# Arabidopsis thaliana BGAL2 (Beta-galactosidase 2) [Q9LFA6]

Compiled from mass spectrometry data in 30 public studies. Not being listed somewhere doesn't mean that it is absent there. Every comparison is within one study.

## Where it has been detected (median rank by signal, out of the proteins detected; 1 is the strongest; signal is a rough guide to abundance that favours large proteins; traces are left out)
- leaf epidermis — #580 of 3700 (1 study)
- leaf epidermis (Arabidopsis thaliana with Fusarium graminearum) — #840 of 3600 (1 study)
- leaf trichomes — #460 of 940 (1 study)
- rosette — #1000 of 2500 (3 studies, 1000 to 3300)
- leaf — #1200 of 2800 (3 studies, 380 to 1800)
- root — #2400 of 7800 (2 studies, 1800 to 2900)
- shoot — #2000 of 5200 (4 studies, 1800 to 3100)
- seedling (Arabidopsis thaliana with Actinacidiphila cocklensis) — #1600 of 2400 (1 study)
- seedling — #2500 of 5400 (5 studies, 990 to 2800)
- seed — #3000 of 7800 (1 study)
- whole plant — #2600 of 5500 (4 studies, 1800 to 3600)

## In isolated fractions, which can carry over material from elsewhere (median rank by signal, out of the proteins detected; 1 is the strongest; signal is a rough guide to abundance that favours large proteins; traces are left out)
- leaf, apoplastic fluid — #13 of 1300 (1 study)
- leaf apoplast, apoplastic fluid (Arabidopsis thaliana with Albugo laibachii) — #40 of 2000 (1 study)
- leaf apoplast, apoplastic fluid (Arabidopsis thaliana with Albugo candida) — #54 of 2000 (1 study)
- leaf apoplast, apoplastic fluid — #80 of 1400 (2 studies, 51 to 110)
- leaf, cell wall — #190 of 2300 (1 study)
- rosette, apoplast — #140 of 820 (1 study)
- seed, monosomes — #1300 of 5900 (1 study)
- seed, polysomes — #1500 of 5300 (1 study)

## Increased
- cold acclimation vs non-acclimated — apoplastic cell wall-associated proteins extracted with CaCl2 from rosettes of Arabidopsis thaliana accession Col-0 — 2.7-fold (n=4)
- Cvi-0 vs Col-0, imbibed seeds, monosomal fraction — seeds of Arabidopsis thaliana accession Cvi-0 vs seeds of Arabidopsis thaliana accession Col-0 — quantified only in Cvi IM mono (n=3)
- 150 mM NaCl for 2 days vs untreated, in Col-0 — seedlings of Arabidopsis thaliana Col-0 — 1.7-fold (n=3)
- carbon starvation vs control with carbon — Arabidopsis thaliana Col-0 plants — 7.3-fold (n=4)
- carbon starvation vs control with carbon, in atg5 knockout — Arabidopsis thaliana plants — 13-fold (n=4)
- carbon starvation vs control with carbon, in atg7 knockout — Arabidopsis thaliana plants — 21-fold (n=4)
- carbon starvation vs control with carbon, in atg8 nine-gene mutant — Arabidopsis thaliana plants — quantified only in atg8 carbon starvation (n=4)

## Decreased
- pNHP1 line vs wild type — leaves of 28-day-old Arabidopsis thaliana plants — 2.2-fold (n=3)
- pNHP2 line vs wild type — leaves of 28-day-old Arabidopsis thaliana plants — 1.9-fold (n=3)
- imbibed (48 h) vs after-ripened seeds, monosomal fraction — seeds of Arabidopsis thaliana accession Col-0 — quantified only in Col AR mono (n=3)
- imbibed (48 h) vs freshly harvested seeds, polysomal fraction — seeds of Arabidopsis thaliana accession Col-0 — 6.4-fold (n=3)
- var1-1 mutant vs wild type, under cold stress at 12 °C — whole Arabidopsis thaliana plants — 2-fold (n=3)
- nitrogen starvation vs control with nitrogen, in atg7 knockout — Arabidopsis thaliana plants — quantified only in atg7 control (n=4)
- nitrogen starvation vs control with nitrogen, in atg8 nine-gene mutant — Arabidopsis thaliana plants — 4.5-fold (n=4)